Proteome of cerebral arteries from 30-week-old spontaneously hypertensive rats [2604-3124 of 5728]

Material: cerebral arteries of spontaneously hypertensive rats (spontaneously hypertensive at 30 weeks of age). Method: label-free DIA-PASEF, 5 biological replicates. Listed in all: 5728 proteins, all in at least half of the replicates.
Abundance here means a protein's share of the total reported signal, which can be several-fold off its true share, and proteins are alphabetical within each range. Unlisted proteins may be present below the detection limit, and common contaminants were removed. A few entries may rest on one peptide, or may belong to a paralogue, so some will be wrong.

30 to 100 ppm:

| gene | description |
| --- | --- |
| Aamp |  |
| Aars2 | Alanine--tRNA ligase, mitochondrial |
| Aasdhppt | L-aminoadipate-semialdehyde dehydrogenase-phosphopantetheinyl transferase |
| Abcb10 |  |
| Abcf1 | ATP-binding cassette sub-family F member 1 |
| Abhd1 | Protein ABHD1 |
| Acaa1a | 3-ketoacyl-CoA thiolase A, peroxisomal |
| Acaca | Acetyl-CoA carboxylase 1 |
| Acap2 | Arf-GAP with coiled-coil, ANK repeat and PH domain-containing protein 2 |
| Acot8 | Acyl-coenzyme A thioesterase 8 |
| Acsl3 | Fatty acid CoA ligase Acsl3 |
| Acsl6 | Long-chain-fatty-acid--CoA ligase 6 |
| Adarb1 | Double-stranded RNA-specific editase 1 |
| Adi1 | Acireductone dioxygenase |
| Ado |  |
| Afdn | Afadin |
| Agfg1 | Arf-GAP domain and FG repeat-containing protein 1 |
| Agpat3 |  |
| Agt | Angiotensinogen |
| Ahcyl1 | S-adenosylhomocysteine hydrolase-like protein 1 |
| Aif1l |  |
| Aimp2 | Aminoacyl tRNA synthase complex-interacting multifunctional protein 2 |
| Aldh5a1 | Succinate-semialdehyde dehydrogenase, mitochondrial |
| Alg10b | Dol-P-Glc:Glc(2)Man(9)GlcNAc(2)-PP-Dol alpha-1,2-glucosyltransferase |
| Amacr | Alpha-methylacyl-CoA racemase |
| Angptl2 |  |
| Ank1 |  |
| Ankhd1 |  |
| Ankmy2 |  |
| Ankrd44 |  |
| Ap1m1 | AP-1 complex subunit mu-1 |
| Ap3m1 | AP-3 complex subunit mu-1 |
| Ap3s1 |  |
| Arap1 |  |
| Arf4 | ADP-ribosylation factor 4 |
| Arhgap35 | Rho GTPase-activating protein 35 |
| Arsl |  |
| As3mt | Arsenite methyltransferase |
| Ash2l |  |
| Atp23 |  |
| Atp2c1 | Calcium-transporting ATPase type 2C member 1 |
| Atp6v1g1 |  |
| Atp6v1g2 |  |
| Atp8a1 |  |
| B9d1 | B9 domain-containing protein 1 |
| Babam2 | BRISC and BRCA1-A complex member 2 |
| Baz1b |  |
| Bcap29 |  |
| Birc6 |  |
| Brap |  |
| Brd3 |  |
| Bsdc1 |  |
| Btd | Biotinidase |
| C1qc | Complement C1q subcomponent subunit C |
| Calb2 | Calretinin |
| Calcoco1 | Calcium-binding and coiled-coil domain-containing protein 1 |
| Camk2a | Calcium/calmodulin-dependent protein kinase type II subunit alpha |
| Camkk2 | Calcium/calmodulin-dependent protein kinase kinase 2 |
| Capn7 |  |
| Card19 |  |
| Cav2 | Caveolin-2 |
| Cbs | Cystathionine beta-synthase |
| Ccar1 |  |
| Ccdc127 | Coiled-coil domain-containing protein 127 |
| Ccdc88a |  |
| Cdc5l | Cell division cycle 5-like protein |
| Cdh1 | Cadherin-1 |
| Cdh19 |  |
| Cdk11b | Cyclin-dependent kinase 11B |
| Cdr2l |  |
| Celf1 | CUGBP Elav-like family member 1 |
| Cept1 | Choline/ethanolaminephosphotransferase 1 |
| Cers5 |  |
| Chmp1a |  |
| Chmp1b2 |  |
| Chmp6 |  |
| Chordc1 | Cysteine and histidine-rich domain-containing protein 1 |
| Ciapin1 | Anamorsin |
| Clic5 | Chloride intracellular channel protein 5 |
| Clip1 | CAP-Gly domain-containing linker protein 1 |
| Clip2 | CAP-Gly domain-containing linker protein 2 |
| Cluh |  |
| Clybl | Citramalyl-CoA lyase, mitochondrial |
| Cmc1 |  |
| Cmpk2 |  |
| Commd5 | COMM domain-containing protein 5 |
| Coq5 | 2-methoxy-6-polyprenyl-1,4-benzoquinol methylase, mitochondrial |
| Coro2b |  |
| Coro7 | Coronin-7 |
| Cox14 | Cytochrome c oxidase assembly protein COX14 |
| Creld2 | Protein disulfide isomerase Creld2 |
| Cryz | Quinone oxidoreductase |
| Csnk2a2 |  |
| Csnk2b | Casein kinase II subunit beta |
| Ctbp2 | C-terminal-binding protein 2 |
| Ctbs | Di-N-acetylchitobiase |
| Ctcf | Transcriptional repressor CTCF |
| Ctnna2 |  |
| Cul4b |  |
| Cul7 | Cullin-7 |
| Cx3cl1 | Fractalkine |
| Cybb |  |
| Cybc1 | Cytochrome b-245 chaperone 1 |
| Cyp2u1 | Cytochrome P450 2U1 |
| Cyp4f5 | Cytochrome P450 4F5 |
| Cyp7b1 | 25-hydroxycholesterol 7-alpha-hydroxylase |
| Dbn1 | Drebrin |
| Dctn3 |  |
| Ddhd2 |  |
| Ddr2 |  |
| Ddx6 |  |
| Dennd2b |  |
| Dhrsx |  |
| Dis3l2 |  |
| Dlat | Dihydrolipoyllysine-residue acetyltransferase component of pyruvate dehydrogenase complex, mitochondrial |
| Dnaja4 |  |
| Dnajb1 |  |
| Dnajc8 | DnaJ homolog subfamily C member 8 |
| Dnajc9 |  |
| Dnm3 | Dynamin-3 |
| Dock9 | Dedicator of cytokinesis protein 9 |
| Dpysl4 | Dihydropyrimidinase-related protein 4 |
| Dpysl5 | Dihydropyrimidinase-related protein 5 |
| Dtymk |  |
| Dus3l | tRNA-dihydrouridine(47) synthase [NAD(P)(+)]-like |
| Dut | Deoxyuridine 5'-triphosphate nucleotidohydrolase |
| Eed |  |
| Eef1d | Elongation factor 1-delta |
| Egflam | Pikachurin |
| Eif1ax |  |
| Eif4ebp1 | Eukaryotic translation initiation factor 4E-binding protein 1 |
| Eif5a | Eukaryotic translation initiation factor 5A-1 |
| Elavl1 | ELAV-like protein 1 |
| Elmo2 |  |
| Elp4 |  |
| Engase |  |
| ENSRNOG00000064416 |  |
| ENSRNOG00000065139 |  |
| Epb41 |  |
| Epha2 |  |
| Ercc4 |  |
| Ergic2 |  |
| Evi5 |  |
| Fabp7 | Fatty acid-binding protein, brain |
| Fam20b |  |
| Fam3c | Protein FAM3C |
| Fam49a |  |
| Fat1 |  |
| Fbxo7 | F-box only protein 7 |
| Fdx1 | Adrenodoxin, mitochondrial |
| Fdxr | NADPH:adrenodoxin oxidoreductase, mitochondrial |
| Fgd4 | FYVE, RhoGEF and PH domain-containing protein 4 |
| Filip1 | Filamin-A-interacting protein 1 |
| Fkbp10 |  |
| Flrt2 | Leucine-rich repeat transmembrane protein FLRT2 |
| Fmo3 | Flavin-containing monooxygenase 3 |
| Folh1 | Glutamate carboxypeptidase 2 |
| Foxred1 |  |
| Fryl |  |
| Gabarapl2 | Gamma-aminobutyric acid receptor-associated protein-like 2 |
| Galm | Galactose mutarotase |
| Gapvd1 |  |
| Gar1 | H/ACA ribonucleoprotein complex subunit 1 |
| Gatad2b |  |
| Gatm | Glycine amidinotransferase, mitochondrial |
| Gba |  |
| Gbp7 |  |
| Gclm | Glutamate--cysteine ligase regulatory subunit |
| Gde1 | Glycerophosphodiester phosphodiesterase 1 |
| Gipc1 | PDZ domain-containing protein GIPC1 |
| Gla |  |
| Glmp | Glycosylated lysosomal membrane protein |
| Glrx2 | Glutaredoxin-2, mitochondrial |
| Gm2a |  |
| Gmds |  |
| Gmfb | Glia maturation factor beta |
| Gmpr | GMP reductase 1 |
| Gng14 |  |
| Golga4 | Golgin subfamily A member 4 |
| Gosr1 | Golgi SNAP receptor complex member 1 |
| Gpm6a | Neuronal membrane glycoprotein M6-a |
| Gria2 | Glutamate receptor 2 |
| Gsdmd |  |
| Gtpbp3 | 5-taurinomethyluridine-[tRNA] synthase subunit GTPB3, mitochondrial |
| Guk1 |  |
| Gulp1 | PTB domain-containing engulfment adapter protein 1 |
| H6pd |  |
| Hcfc1 | Host cell factor 1 |
| Hdac6 | Protein deacetylase HDAC6 |
| Hdhd2 | Haloacid dehalogenase-like hydrolase domain-containing protein 2 |
| Hdhd5 |  |
| Hectd1 |  |
| Hectd3 |  |
| Higd1a | HIG1 domain family member 1A, mitochondrial |
| Hip1r |  |
| Hmbs | Porphobilinogen deaminase |
| Hnrnpk | Heterogeneous nuclear ribonucleoprotein K |
| Hp | Haptoglobin |
| Hs1bp3 |  |
| Icmt | Protein-S-isoprenylcysteine O-methyltransferase |
| Idua |  |
| Igf2 | Insulin-like growth factor 2 |
| Il6st | Interleukin-6 receptor subunit beta |
| Impact | Protein IMPACT |
| Inpp4b | Type II inositol 3,4-bisphosphate 4-phosphatase |
| Inppl1 | Phosphatidylinositol 3,4,5-trisphosphate 5-phosphatase 2 |
| Ipo7 |  |
| Ipo9 |  |
| Irf2bp2 |  |
| Irgm | Immunity-related GTPase family M protein |
| Itgb4 | Integrin beta-4 |
| Itm2c | Integral membrane protein 2C |
| Itsn1 | Intersectin-1 |
| Jam2 |  |
| Jcad |  |
| Jup | Junction plakoglobin |
| Kif13a |  |
| Kif1c | Kinesin-like protein KIF1C |
| Kif2a | Kinesin-like protein KIF2A |
| Kirrel1 | Kin of IRRE-like protein 1 |
| Kit |  |
| Klc4 | Kinesin light chain 4 |
| Kxd1 | KxDL motif-containing protein 1 |
| Lancl2 |  |
| Ldah | Lipid droplet-associated hydrolase |
| Ldhd |  |
| Lhpp | Phospholysine phosphohistidine inorganic pyrophosphate phosphatase |
| LOC102550729 |  |
| LOC102551633 |  |
| LOC679899 |  |
| Lrch1 |  |
| Lrrfip2 | Leucine-rich repeat flightless-interacting protein 2 |
| Lsm14a |  |
| Lsm2 |  |
| Lsr | Lipolysis-stimulated lipoprotein receptor |
| Ltbp2 | Latent-transforming growth factor beta-binding protein 2 |
| Luzp1 | Leucine zipper protein 1 |
| Maged2 |  |
| Map3k6 |  |
| Map3k7cl |  |
| Map7d1 | MAP7 domain-containing protein 1 |
| Mark1 | Serine/threonine-protein kinase MARK1 |
| Mat2b | Methionine adenosyltransferase 2 subunit beta |
| Mcat |  |
| Mgat1 | Alpha-1,3-mannosyl-glycoprotein 2-beta-N-acetylglucosaminyltransferase |
| Mical2 | [F-actin]-monooxygenase MICAL2 |
| Mical3 |  |
| Mif4gd | MIF4G domain-containing protein |
| Miga2 |  |
| Mkrn2 |  |
| Mlycd | Malonyl-CoA decarboxylase, mitochondrial |
| Mmab |  |
| Mms19 |  |
| Mob4 | MOB-like protein phocein |
| Mpdz | Multiple PDZ domain protein |
| Mpp7 | MAGUK p55 subfamily member 7 |
| Mpped2 | Metallophosphoesterase MPPED2 |
| Mre11 | Double-strand break repair protein MRE11 |
| Mrpl24 | Large ribosomal subunit protein uL24m |
| Mrpl4 |  |
| Mrps11 |  |
| Mrps14 |  |
| Mrps22 |  |
| Mrps23 |  |
| Mrps25 | Small ribosomal subunit protein mS25 |
| Mrps27 |  |
| Mrps30 |  |
| Mrps7 | Small ribosomal subunit protein uS7m |
| Msi2 |  |
| Msmo1 | Methylsterol monooxygenase 1 |
| Mtmr1 |  |
| Mtmr9 |  |
| Mtrex |  |
| Myd88 | Myeloid differentiation primary response protein MyD88 |
| Nadk |  |
| Nadk2 | NAD kinase 2, mitochondrial |
| Nasp | Nuclear autoantigenic sperm protein |
| Ndufaf1 |  |
| Nectin2 |  |
| Nenf | Neudesin |
| Nes | Nestin |
| Nf1 | Neurofibromin |
| Nfasc | Neurofascin |
| Nif3l1 | NIF3-like protein 1 |
| Nisch | Nischarin |
| Nkiras2 |  |
| Nradd | Death domain-containing membrane protein NRADD |
| Nrcam | Neuronal cell adhesion molecule |
| Nrdc | Nardilysin |
| Nsun2 |  |
| Ntn4 |  |
| Nubp1 | Cytosolic Fe-S cluster assembly factor NUBP1 |
| Nubp2 | Cytosolic Fe-S cluster assembly factor NUBP2 |
| Nudcd2 | NudC domain-containing protein 2 |
| Nudt2 | Bis(5'-nucleosyl)-tetraphosphatase [asymmetrical] |
| Nudt3 | Diphosphoinositol polyphosphate phosphohydrolase 1 |
| Nudt4 | Diphosphoinositol polyphosphate phosphohydrolase 2 |
| Numb | Protein numb homolog |
| Nup214 |  |
| Nup85 | Nuclear pore complex protein Nup85 |
| Nxn |  |
| Odr4 |  |
| Olfml3 | Olfactomedin-like protein 3 |
| Osgep | tRNA N6-adenosine threonylcarbamoyltransferase |
| Osgepl1 | tRNA N6-adenosine threonylcarbamoyltransferase, mitochondrial |
| Otud7b |  |
| Pabpc4l |  |
| Pabpn1 |  |
| Palm | Paralemmin-1 |
| Parp10 |  |
| Parp4 |  |
| Pbdc1 |  |
| Pcp4l1 |  |
| Pcyt1a | Choline-phosphate cytidylyltransferase A |
| Pcyt2 | Ethanolamine-phosphate cytidylyltransferase |
| Pdcd4 | Programmed cell death protein 4 |
| Pde2a | cGMP-dependent 3',5'-cyclic phosphodiesterase |
| Pdk3 |  |
| Pdk4 | [Pyruvate dehydrogenase (acetyl-transferring)] kinase isozyme 4, mitochondrial |
| Pdpk1 | 3-phosphoinositide-dependent protein kinase 1 |
| Pds5a | Sister chromatid cohesion protein PDS5 homolog A |
| Pdzd8 |  |
| Peak1 |  |
| Pfdn4 |  |
| Pgam2 | Phosphoglycerate mutase 2 |
| Pgp | Glycerol-3-phosphate phosphatase |
| Phldb1 | Pleckstrin homology-like domain family B member 1 |
| Phldb2 |  |
| Phyhd1 | Phytanoyl-CoA dioxygenase domain-containing protein 1 |
| Pid1 |  |
| Pik3c2a |  |
| Pik3r1 | Phosphatidylinositol 3-kinase regulatory subunit alpha |
| Pip4k2a | Phosphatidylinositol 5-phosphate 4-kinase type-2 alpha |
| Pitpnm1 | Membrane-associated phosphatidylinositol transfer protein 1 |
| Plaat3 | Phospholipase A and acyltransferase 3 |
| Plcb1 | 1-phosphatidylinositol 4,5-bisphosphate phosphodiesterase beta-1 |
| Plcg1 | 1-phosphatidylinositol 4,5-bisphosphate phosphodiesterase gamma-1 |
| Plcg2 | 1-phosphatidylinositol 4,5-bisphosphate phosphodiesterase gamma-2 |
| Pld1 | Phospholipase D1 |
| Plekhg3 |  |
| Pofut1 | GDP-fucose protein O-fucosyltransferase 1 |
| Poldip3 |  |
| Polr2a |  |
| Polr2h |  |
| Ppif | Peptidyl-prolyl cis-trans isomerase F, mitochondrial |
| Ppig | Peptidyl-prolyl cis-trans isomerase G |
| Ppil1 |  |
| Ppme1 | Protein phosphatase methylesterase 1 |
| Ppp1r18 |  |
| Ppp1r21 |  |
| Ppp3r1 | Calcineurin subunit B type 1 |
| Ppp6r3 |  |
| Praf2 |  |
| Prkab2 | 5'-AMP-activated protein kinase subunit beta-2 |
| Prmt1 | Protein arginine N-methyltransferase 1 |
| Prpf31 |  |
| Prune1 | Exopolyphosphatase PRUNE1 |
| Prx | Periaxin |
| Prxl2b | Prostamide/prostaglandin F synthase |
| Psmb3 | Proteasome subunit beta type-3 |
| Psmb9 | Proteasome subunit beta type-9 |
| Psmd8 |  |
| Ptbp2 | Polypyrimidine tract-binding protein 2 |
| Ptges3l |  |
| Ptgr1 | Prostaglandin reductase 1 |
| Ptgr2 | Prostaglandin reductase 2 |
| Ptrhd1 |  |
| Pxdc1 | PX domain-containing protein 1 |
| Rab13 | Ras-related protein Rab-13 |
| Rab34 | Ras-related protein Rab-34 |
| Rab5a | Ras-related protein Rab-5A |
| Rabep1 | Rab GTPase-binding effector protein 1 |
| Rabep2 | Rab GTPase-binding effector protein 2 |
| Ralgapb | Ral GTPase-activating protein subunit beta |
| Ramp1 | Receptor activity-modifying protein 1 |
| Ranbp3 |  |
| Rarres2 |  |
| Rasl12 |  |
| Raver1 | Ribonucleoprotein PTB-binding 1 |
| Rcsd1 |  |
| Relch |  |
| Rgs6 | Regulator of G-protein signaling 6 |
| Rhbdd1 | Rhomboid-related protein 4 |
| Rig1 |  |
| Rilpl1 | RILP-like protein 1 |
| Rimbp3 |  |
| Rnf185 | E3 ubiquitin-protein ligase RNF185 |
| Rp2 |  |
| Rpl18 | Large ribosomal subunit protein eL18 |
| Rpl23 | Large ribosomal subunit protein uL14 |
| Rprd1b |  |
| Rps4x | Small ribosomal subunit protein eS4 |
| Rps6ka4 |  |
| Rps9 | Small ribosomal subunit protein uS4 |
| RT1-Da |  |
| RT1-M3-1 |  |
| Rtp4 |  |
| Rufy1 |  |
| Safb | Scaffold attachment factor B1 |
| Samd9l1 |  |
| Sart3 |  |
| Sbspon |  |
| Scara3 |  |
| Scara5 |  |
| Scrn2 | Secernin-2 |
| Sdf2l1 |  |
| Sdk2 |  |
| Sdr39u1 |  |
| Sec16a |  |
| Selenof | Selenoprotein F |
| Selenon |  |
| Selenoo |  |
| Serpinb9 |  |
| Sesn3 |  |
| Sf3a3 |  |
| Sfr1 | Swi5-dependent recombination DNA repair protein 1 homolog |
| Sigmar1 | Sigma non-opioid intracellular receptor 1 |
| Skic3 |  |
| Slc22a2 | Solute carrier family 22 member 2 |
| Slc22a6 | Solute carrier family 22 member 6 |
| Slc4a1 | Band 3 anion transport protein |
| Slc9a6 | Sodium/hydrogen exchanger 6 |
| Slco1a4 | Solute carrier organic anion transporter family member 1A4 |
| Slk | STE20-like serine/threonine-protein kinase |
| Smad4 | Mothers against decapentaplegic homolog 4 |
| Smoc1 |  |
| Snap91 | Clathrin coat assembly protein AP180 |
| Sncb | Beta-synuclein |
| Snx27 | Sorting nexin-27 |
| Snx4 |  |
| Soat1 | Sterol O-acyltransferase 1 |
| Spag9 |  |
| Speg | Striated muscle-specific serine/threonine-protein kinase |
| Spg21 | Maspardin |
| Spon1 | Spondin-1 |
| Srm |  |
| Srrm2 |  |
| Ssh3 | Protein phosphatase Slingshot homolog 3 |
| Stag2 |  |
| Stn1 | CST complex subunit STN1 |
| Stom |  |
| Stx1b | Syntaxin-1B |
| Stx2 | Syntaxin-2 |
| Sub1 | Activated RNA polymerase II transcriptional coactivator p15 |
| Sugt1 | Protein SGT1 homolog |
| Sumo3 | Small ubiquitin-related modifier 3 |
| Supv3l1 | ATP-dependent RNA helicase SUPV3L1, mitochondrial |
| Sv2b | Synaptic vesicle glycoprotein 2B |
| Syngr1 | Synaptogyrin-1 |
| Synpo | Synaptopodin |
| Taf6 | Transcription initiation factor TFIID subunit 6 |
| Tafazzin |  |
| Tamm41 | Phosphatidate cytidylyltransferase, mitochondrial |
| Tap1 | Antigen peptide transporter 1 |
| Tapt1 |  |
| Tars2 | Threonine--tRNA ligase, mitochondrial |
| Tars3 |  |
| Tax1bp1 | Tax1-binding protein 1 homolog |
| Tbc1d15 |  |
| Tbcel | Tubulin-specific chaperone cofactor E-like protein |
| Tbrg4 | FAST kinase domain-containing protein 4 |
| Tcirg1 |  |
| Tesc |  |
| Tex2 |  |
| Tex264 |  |
| Tfam | Transcription factor A, mitochondrial |
| Tfg |  |
| Thbs2 |  |
| Thnsl2 | Threonine synthase-like 2 |
| Tm9sf1 | Transmembrane 9 superfamily member 1 |
| Tm9sf4 | Transmembrane 9 superfamily member 4 |
| Tmem231 | Transmembrane protein 231 |
| Tmem97 | Sigma intracellular receptor 2 |
| Tmppe |  |
| Tmprss13 |  |
| Tnpo3 |  |
| Tomm20 | Mitochondrial import receptor subunit TOM20 homolog |
| Tomm40 | Mitochondrial import receptor subunit TOM40 homolog |
| Top1 | DNA topoisomerase 1 |
| Top2b |  |
| Tor1a | Torsin-1A |
| Tprg1l | Tumor protein p63-regulated gene 1-like protein |
| Tra2b | Transformer-2 protein homolog beta |
| Trappc2b | Trafficking protein particle complex subunit 2B |
| Triobp |  |
| Trip12 | E3 ubiquitin-protein ligase TRIP12 |
| Trmt10c | tRNA methyltransferase 10 homolog C |
| Tspan14 |  |
| Tspan31 | Tetraspanin-31 |
| Ttc1 |  |
| Uba6 |  |
| Ube2g2 |  |
| Ube2h |  |
| Ube2k |  |
| Ube4a | Ubiquitin conjugation factor E4 A |
| Uggt2 |  |
| Uqcc1 |  |
| Usp4 | Ubiquitin carboxyl-terminal hydrolase 4 |
| Usp47 |  |
| Usp6nl |  |
| Vamp7 | Vesicle-associated membrane protein 7 |
| Vcan | Versican core protein |
| Vcpip1 | Deubiquitinating protein VCPIP1 |
| Vldlr | Very low-density lipoprotein receptor |
| Vps11 |  |
| Vtn |  |
| Wasf2 |  |
| Wdr26 | WD repeat-containing protein 26 |
| Wdr5 | WD repeat-containing protein 5 |
| Wdr82 |  |
| Wfs1 |  |
| Wwox |  |
| Xrcc5 |  |
| Xrn2 |  |
| Yif1b | Protein YIF1B |
| Yipf2 | Protein YIPF2 |
| Yipf6 | Protein YIPF6 |
| Zbtb20 |  |
| Zc3h15 | Zinc finger CCCH domain-containing protein 15 |
| Zc3hav1 | Zinc finger CCCH-type antiviral protein 1 |
| Zfp385a | Zinc finger protein 385A |